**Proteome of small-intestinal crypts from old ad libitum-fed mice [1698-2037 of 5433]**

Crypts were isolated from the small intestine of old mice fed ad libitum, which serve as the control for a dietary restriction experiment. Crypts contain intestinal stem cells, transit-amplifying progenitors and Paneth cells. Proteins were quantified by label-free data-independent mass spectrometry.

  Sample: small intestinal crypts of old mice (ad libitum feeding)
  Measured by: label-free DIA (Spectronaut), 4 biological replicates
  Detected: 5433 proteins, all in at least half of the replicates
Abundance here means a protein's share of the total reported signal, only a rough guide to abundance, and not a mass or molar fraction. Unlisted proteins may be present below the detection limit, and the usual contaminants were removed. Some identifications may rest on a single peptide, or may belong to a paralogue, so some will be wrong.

| rank | gene name | abundance (ppm) |
| --- | --- | --- |
| 1698 | Psmc4 | 85 |
| 1699 | Ddc | 85 |
| 1700 | Rpa1 | 85 |
| 1701 | Smpd2 | 85 |
| 1702 | Mrps27 | 85 |
| 1703 | Slc39a10 | 85 |
| 1704 | Ddx42 | 85 |
| 1705 | Sypl1 | 85 |
| 1706 | Hsdl2 | 85 |
| 1707 | Btnl1 | 85 |
| 1708 | Nop10 | 85 |
| 1709 | Gorasp2 | 85 |
| 1710 | Arl8a | 84 |
| 1711 | Tmlhe | 84 |
| 1712 | Psmc1 | 84 |
| 1713 | Agpat2 | 84 |
| 1714 | Map4 | 84 |
| 1715 | Treh | 84 |
| 1716 | Dnmt1 | 84 |
| 1717 | Chmp2a | 84 |
| 1718 | Anks4b | 84 |
| 1719 | Zdhhc13 | 84 |
| 1720 | Psmb3 | 84 |
| 1721 | Vps4b | 84 |
| 1722 | Scamp4 | 84 |
| 1723 | Epb41 | 84 |
| 1724 | Top2b | 84 |
| 1725 | Mrpl53 | 84 |
| 1726 | Vps29 | 84 |
| 1727 | Clpx | 84 |
| 1728 | Psmd9 | 84 |
| 1729 | Dnajc11 | 83 |
| 1730 | Lars2 | 83 |
| 1731 | Tars2 | 83 |
| 1732 | Bola3 | 83 |
| 1733 | Pdcd5 | 83 |
| 1734 | Atxn2l | 83 |
| 1735 | Itpa | 83 |
| 1736 | Yipf4 | 83 |
| 1737 | Aprt | 83 |
| 1738 | Slc51b | 83 |
| 1739 | Dlg1 | 83 |
| 1740 | Phax | 83 |
| 1741 | Mrpl23 | 83 |
| 1742 | Rras2 | 83 |
| 1743 | Aqp1 | 83 |
| 1744 | Hacd3 | 83 |
| 1745 | Nup62 | 83 |
| 1746 | Smu1 | 83 |
| 1747 | Mrpl38 | 83 |
| 1748 | Psmd8 | 83 |
| 1749 | Acta2/Actg2 | 83 |
| 1750 | Sec11a | 83 |
| 1751 | Abcd1 | 83 |
| 1752 | Entpd5 | 83 |
| 1753 | Nit2 | 82 |
| 1754 | Ykt6 | 82 |
| 1755 | Arpc1a | 82 |
| 1756 | Micu1 | 82 |
| 1757 | Prmt2 | 82 |
| 1758 | Wasl | 82 |
| 1759 | Emc8 | 82 |
| 1760 | Numb | 82 |
| 1761 | Znf638 | 82 |
| 1762 | Nudt21 | 82 |
| 1763 | Nup155 | 82 |
| 1764 | Smarcb1 | 82 |
| 1765 | Anxa7 | 82 |
| 1766 | Myo5b | 82 |
| 1767 | Rfk | 82 |
| 1768 | Acat2 | 82 |
| 1769 | Add3 | 82 |
| 1770 | Glrx5 | 82 |
| 1771 | Mrps26 | 82 |
| 1772 | Trpm4 | 81 |
| 1773 | Micos13 | 81 |
| 1774 | Aup1 | 81 |
| 1775 | Elovl1 | 81 |
| 1776 | Trim31 | 81 |
| 1777 | P01638 | 81 |
| 1778 | Rida | 81 |
| 1779 | Fmo4 | 81 |
| 1780 | Mrpl28 | 81 |
| 1781 | Larp4 | 81 |
| 1782 | Ubtf | 81 |
| 1783 | Usp7 | 81 |
| 1784 | Eps8l2 | 81 |
| 1785 | Mtrex | 81 |
| 1786 | Blvra | 81 |
| 1787 | Grb2 | 81 |
| 1788 | Cops4 | 81 |
| 1789 | Pcyt2 | 81 |
| 1790 | Nectin2 | 81 |
| 1791 | Habp2 | 80 |
| 1792 | Ubap2l | 80 |
| 1793 | Sco1 | 80 |
| 1794 | Abi1 | 80 |
| 1795 | Mrpl1 | 80 |
| 1796 | Metap1 | 80 |
| 1797 | Mtap | 80 |
| 1798 | Rpa3 | 80 |
| 1799 | Pgm3 | 80 |
| 1800 | Alad | 80 |
| 1801 | Mrpl49 | 80 |
| 1802 | Thoc2 | 80 |
| 1803 | Slc16a10 | 80 |
| 1804 | Psme2 | 80 |
| 1805 | Dync1li1 | 80 |
| 1806 | Tjp3 | 79 |
| 1807 | Mars1 | 79 |
| 1808 | Scpep1 | 79 |
| 1809 | Chmp2b | 79 |
| 1810 | Clns1a | 79 |
| 1811 | Pon2 | 79 |
| 1812 | Nup98 | 79 |
| 1813 | Magoh | 79 |
| 1814 | Mrpl15 | 79 |
| 1815 | Ide | 79 |
| 1816 | Sec14l2 | 79 |
| 1817 | Itpr3 | 79 |
| 1818 | Mesd | 79 |
| 1819 | Mia2 | 79 |
| 1820 | Poldip2 | 79 |
| 1821 | Ppig | 79 |
| 1822 | Slc12a7 | 79 |
| 1823 | Sf3a2 | 79 |
| 1824 | Ipo5 | 79 |
| 1825 | Skt | 79 |
| 1826 | Mmp7 | 79 |
| 1827 | Farsa | 79 |
| 1828 | Loxl3 | 79 |
| 1829 | Tmem236 | 78 |
| 1830 | Exoc3l4 | 78 |
| 1831 | Ythdf3 | 78 |
| 1832 | Afdn | 78 |
| 1833 | Gmfb | 78 |
| 1834 | L2hgdh | 77 |
| 1835 | Mcfd2 | 77 |
| 1836 | Slc28a2 | 77 |
| 1837 | Os9 | 77 |
| 1838 | Rpia | 77 |
| 1839 | Cdk5rap3 | 77 |
| 1840 | Smarca4 | 77 |
| 1841 | Nfyb | 77 |
| 1842 | Reg1 | 77 |
| 1843 | Adgrg7 | 77 |
| 1844 | Sdf4 | 77 |
| 1845 | Cobl | 76 |
| 1846 | Decr2 | 76 |
| 1847 | Abcf1 | 76 |
| 1848 | Uap1 | 76 |
| 1849 | Hibch | 76 |
| 1850 | Sf3b5 | 76 |
| 1851 | Cd74 | 76 |
| 1852 | Wac | 76 |
| 1853 | Mrpl47 | 76 |
| 1854 | Pex5 | 76 |
| 1855 | Sptlc2 | 76 |
| 1856 | Smc3 | 76 |
| 1857 | Hccs | 76 |
| 1858 | Phyh | 76 |
| 1859 | Clpb | 76 |
| 1860 | Agmat | 76 |
| 1861 | Ap3b1 | 76 |
| 1862 | Trabd | 75 |
| 1863 | Fdxr | 75 |
| 1864 | Nup107 | 75 |
| 1865 | Cyp2c55 | 75 |
| 1866 | Camk2d | 75 |
| 1867 | Plxnb2 | 75 |
| 1868 | Smarcd2 | 75 |
| 1869 | Fcgrt | 75 |
| 1870 | Slc39a7 | 75 |
| 1871 | Ermp1 | 75 |
| 1872 | Sec13 | 75 |
| 1873 | Septin11 | 75 |
| 1874 | Pgp | 75 |
| 1875 | Agr3 | 75 |
| 1876 | Eloc | 75 |
| 1877 | Casp8 | 75 |
| 1878 | Mrpl58 | 75 |
| 1879 | Dyrk1a | 75 |
| 1880 | Eif4e | 75 |
| 1881 | Atp6v1a | 74 |
| 1882 | Tes | 74 |
| 1883 | Gucy2c | 74 |
| 1884 | Coa6 | 74 |
| 1885 | Pnpo | 74 |
| 1886 | Lypla2 | 74 |
| 1887 | Tmem19 | 74 |
| 1888 | Mob2 | 74 |
| 1889 | Mapre2 | 74 |
| 1890 | Cux1 | 74 |
| 1891 | Raver1 | 74 |
| 1892 | Cox16 | 74 |
| 1893 | Smarcc1 | 74 |
| 1894 | Fech | 74 |
| 1895 | Coq7 | 74 |
| 1896 | Tmprss4 | 73 |
| 1897 | Vwa5a | 73 |
| 1898 | Slc25a13 | 73 |
| 1899 | Rsrc2 | 73 |
| 1900 | Ppp6c | 73 |
| 1901 | Camk2b | 73 |
| 1902 | Comtd1 | 73 |
| 1903 | Abracl | 73 |
| 1904 | Myo1c | 73 |
| 1905 | Nup93 | 73 |
| 1906 | Flii | 73 |
| 1907 | Gmps | 73 |
| 1908 | Tbrg4 | 73 |
| 1909 | Septin5 | 73 |
| 1910 | Mrpl18 | 73 |
| 1911 | Ppie | 72 |
| 1912 | Htra2 | 72 |
| 1913 | Crls1 | 72 |
| 1914 | Itga2 | 72 |
| 1915 | Srp9 | 72 |
| 1916 | Tut7 | 72 |
| 1917 | Mrpl44 | 72 |
| 1918 | Pipox | 72 |
| 1919 | Hdgfl2 | 72 |
| 1920 | Slc16a1 | 72 |
| 1921 | Rbm10 | 71 |
| 1922 | Cd63 | 71 |
| 1923 | Mrpl34 | 71 |
| 1924 | Dnajb12 | 71 |
| 1925 | Ormdl2 | 71 |
| 1926 | Hnrnph2 | 71 |
| 1927 | Scrib | 71 |
| 1928 | Triap1 | 71 |
| 1929 | Crkl | 71 |
| 1930 | Slc25a25 | 71 |
| 1931 | Csnk2b | 71 |
| 1932 | Tmt1b | 71 |
| 1933 | Ggact | 71 |
| 1934 | Tmem11 | 71 |
| 1935 | Pgm1 | 71 |
| 1936 | Mrpl52 | 71 |
| 1937 | Rer1 | 71 |
| 1938 | Akap1 | 71 |
| 1939 | Srp68 | 71 |
| 1940 | Oxsr1 | 71 |
| 1941 | Sec24a | 71 |
| 1942 | Cyp2j6 | 71 |
| 1943 | Hnf4g | 71 |
| 1944 | Lrrc47 | 71 |
| 1945 | Ano10 | 71 |
| 1946 | H2-DMa | 71 |
| 1947 | Dcakd | 71 |
| 1948 | Uso1 | 71 |
| 1949 | Larp7 | 70 |
| 1950 | Anxa5 | 70 |
| 1951 | Pef1 | 70 |
| 1952 | Mrps2 | 70 |
| 1953 | Tmem14c | 70 |
| 1954 | Yipf3 | 70 |
| 1955 | Tbcb | 70 |
| 1956 | Trmt6 | 70 |
| 1957 | Mettl13 | 70 |
| 1958 | Bnip1 | 70 |
| 1959 | Cpped1 | 70 |
| 1960 | Zmpste24 | 70 |
| 1961 | Drg2 | 70 |
| 1962 | Mrps9 | 70 |
| 1963 | Abcb6 | 70 |
| 1964 | Idi1 | 70 |
| 1965 | Cers2 | 70 |
| 1966 | Rab11b | 70 |
| 1967 | Pds5a | 69 |
| 1968 | Pafah1b3 | 69 |
| 1969 | Nifk | 69 |
| 1970 | Poldip3 | 69 |
| 1971 | Fam3b | 69 |
| 1972 | P06330 | 69 |
| 1973 | Frk | 69 |
| 1974 | Chd1 | 69 |
| 1975 | Ugp2 | 69 |
| 1976 | Nsdhl | 69 |
| 1977 | Rnf5 | 69 |
| 1978 | Uap1l1 | 69 |
| 1979 | Naa50 | 69 |
| 1980 | Mrpl46 | 69 |
| 1981 | Galnt4 | 69 |
| 1982 | Dmac1 | 69 |
| 1983 | Smdt1 | 69 |
| 1984 | Hic2 | 69 |
| 1985 | Galnt1 | 69 |
| 1986 | Sel1l | 69 |
| 1987 | Fam98b | 69 |
| 1988 | Mdp1 | 68 |
| 1989 | Fam3a | 68 |
| 1990 | Abcf2 | 68 |
| 1991 | Mark2 | 68 |
| 1992 | Arpp19 | 68 |
| 1993 | Usp9x | 68 |
| 1994 | Twf2 | 68 |
| 1995 | Lyrm4 | 68 |
| 1996 | Pfdn1 | 68 |
| 1997 | Smpd3 | 68 |
| 1998 | Safb | 68 |
| 1999 | Nat10 | 68 |
| 2000 | Pigk | 68 |
| 2001 | Dpp3 | 68 |
| 2002 | Rhot1 | 68 |
| 2003 | Lrp1 | 68 |
| 2004 | Macrod1 | 67 |
| 2005 | Galk1 | 67 |
| 2006 | Tmem205 | 67 |
| 2007 | Kyat3 | 67 |
| 2008 | Lsm7 | 67 |
| 2009 | Smn1 | 67 |
| 2010 | Gnai3 | 67 |
| 2011 | Znf326 | 67 |
| 2012 | Ccdc47 | 67 |
| 2013 | Mrps25 | 67 |
| 2014 | Kpna3 | 67 |
| 2015 | Thumpd1 | 67 |
| 2016 | Slc25a24 | 67 |
| 2017 | Gpx4 | 67 |
| 2018 | Polb | 66 |
| 2019 | Dynlrb1 | 66 |
| 2020 | Ppp2r2a | 66 |
| 2021 | Ifngr1 | 66 |
| 2022 | Paics | 66 |
| 2023 | Bax | 66 |
| 2024 | Tcerg1 | 66 |
| 2025 | Mtx2 | 66 |
| 2026 | Wasf2 | 66 |
| 2027 | Lsm5 | 66 |
| 2028 | Dars2 | 66 |
| 2029 | Ptcd2 | 66 |
| 2030 | Coa7 | 66 |
| 2031 | Vkorc1 | 66 |
| 2032 | Fbll1 | 66 |
| 2033 | Znf207 | 65 |
| 2034 | Mrpl55 | 65 |
| 2035 | Sdhc | 65 |
| 2036 | Lhpp | 65 |
| 2037 | Armc1 | 65 |